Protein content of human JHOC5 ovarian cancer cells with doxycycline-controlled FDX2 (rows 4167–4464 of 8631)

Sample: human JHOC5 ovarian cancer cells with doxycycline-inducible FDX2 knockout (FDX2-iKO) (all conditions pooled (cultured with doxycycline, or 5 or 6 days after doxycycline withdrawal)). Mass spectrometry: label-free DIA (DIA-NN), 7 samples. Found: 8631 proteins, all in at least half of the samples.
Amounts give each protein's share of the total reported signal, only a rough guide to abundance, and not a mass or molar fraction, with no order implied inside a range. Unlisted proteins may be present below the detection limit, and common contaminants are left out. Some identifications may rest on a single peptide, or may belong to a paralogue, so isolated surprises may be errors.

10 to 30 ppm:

- AAGAB
- ABHD14B
- ACOX3
- ADAM17
- ADGRE5
- ADGRG1
- ADNP2
- AFF4
- AGPAT4
- ANAPC1
- ANKRD28
- APIP
- APTX
- AREG
- ARL15
- ARVCF
- ATP11A
- ATXN3
- BABAM2
- BAG5
- BAK1
- BAZ2A
- BCKDK
- BET1
- BTD
- BTN2A1
- C18orf32
- C1GALT1
- C6orf47
- CALCOCO2
- CARNMT1
- CASP6
- CBS
- CBX8
- CCDC43
- CCNYL1
- CCPG1
- CCZ1B/CCZ1
- CDC7
- CELF1
- CEMIP2
- CEP120
- CFDP1
- CHMP6
- CHPT1
- CHST3
- CIP2A
- CIR1
- CLMN
- COG2
- COG7
- COIL
- COMMD1
- COQ7
- COX11
- COX6C
- CP
- CPNE2
- CPVL
- CT45A10/CT45A8/CT45A9/…
- CTSL
- CTU1
- CWC22
- DCAF7
- DCTN6
- DDAH2
- DDX11
- DERL2
- DHX33
- DMAP1
- DNAJC13
- DPCD
- EGLN1
- EHMT1
- ELF1
- ENPP1
- ERBB3
- EXOC1
- EXOSC3
- EXT2
- FAM177A1
- FBLN1
- FKBP7
- FMR1
- FRA10AC1
- FRYL
- FTSJ1
- GABARAPL2
- GALNT14
- GATAD2A
- GDAP2
- GNL1
- GNPDA2
- GOLGA4
- GPC4
- GPN2
- GPRC5C
- GTF2A1
- GUF1
- HDAC6
- HDAC7
- HGH1
- HSPA2
- IBTK
- IDH2
- IFIT5
- IGSF3
- IL6ST
- INAVA
- INO80C
- INTS13
- IPO13
- IRF2BPL
- KANK2
- KANSL3
- KAT2A
- KCMF1
- KDM3A
- KIF20A
- KLHL20
- KPTN
- L3HYPDH
- LEPROT
- LPCAT4
- LYRM4
- LZTS2
- MAD1L1
- MAN1A2
- MAP1S
- MAP2
- MAP3K20
- MAPK13
- MCUR1
- MDC1
- MDP1
- MECR
- MED12
- MED21
- MED22
- MEMO1
- METTL13
- METTL14
- METTL3
- MFSD12
- MIB1
- MICU1
- MITD1
- MRPS25
- MSI2
- MTCL1
- MTERF4
- MTR
- NAPG
- NBAS
- NCOR1
- NDST1
- NDUFAB1
- NDUFS6
- NECTIN2
- NEK1
- NOPCHAP1
- OSBPL3
- OSTF1
- PAK1
- PATJ
- PDCD2L
- PDCD4
- PEX3
- PGGT1B
- PLA2G4A
- PLAU
- PLEKHA6
- PLEKHF2
- PM20D2
- PMVK
- POGLUT1
- POLA1
- POLB
- POLR2J/POLR2J2/POLR2J3
- POLR3A
- POLRMT
- PPP1R2
- PPP3CC
- PRPSAP1
- PRR11
- PSMG3
- PTCD1
- PTPN12
- PTPN9
- PTRH1
- PXK
- Uncharacterized protein FLJ45252 (Q6ZSR9)
- QSER1
- QSOX2
- RAB20
- RAD1
- RAP1GDS1
- RAPH1
- RASSF8
- RBM5
- RCCD1
- RCOR1
- RDH10
- REEP4
- RIDA
- RIMOC1
- RIPK1
- RLIG1
- RNASEH2C
- RNF113A
- RNF13
- RNF167
- RPP38
- RRM1
- RSF1
- RWDD4
- SEC24B
- SELENOT
- SETD3
- SF3B4
- SFXN4
- SIL1
- SLC17A5
- SLC2A13
- SLC35A3
- SLC35E1
- SLC38A2
- SMG7
- SNAP47
- SNX4
- SP3
- SPNS1
- SPRY4
- SRA1
- SREK1
- STAMBP
- STK11IP
- STK4
- STX18
- SUGP1
- SUMF1
- SUN1
- SYNJ2
- SZRD1
- TACC3
- TADA3
- TAF1D
- TCIRG1
- TMED1
- TMEM237
- TMEM87B
- TNFSF9
- TNIP1
- TOX4
- TPBG
- TRIO
- TRMT112
- TRMT5
- TRUB1
- TSPAN15
- TSPYL1
- TTC13
- TTC17
- TTC21A
- TTC27
- TTC5
- TUBGCP4
- UBE2C
- UBIAD1
- UBR5
- UBXN8
- UNG
- UPF3B
- UQCRH
- USE1
- USP34
- USP8
- VIPAS39
- VMA21
- VPS13C
- VPS52
- WAPL
- WBP4
- WDR37
- WDR53
- WRAP53
- WWTR1
- YIPF4
- YY1
- ZBTB11
- ZBTB8OS
- ZC3H13
- ZC3HAV1L
- ZC3HC1
- ZDHHC5
- ZGPAT
- ZNF593
- ZNF787